# SLC35B3 (Adenosine 3'-phospho 5'-phosphosulfate transporter 2), Sus scrofa

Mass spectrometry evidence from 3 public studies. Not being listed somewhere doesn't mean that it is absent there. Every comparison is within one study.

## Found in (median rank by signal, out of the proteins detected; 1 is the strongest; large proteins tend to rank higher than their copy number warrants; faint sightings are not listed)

• duodenum: #1800 of 3500 (1 study)
• pancreas: #3800 of 6000 (1 study)
• pancreatic ductal organoids: #4600 of 8300 (1 study)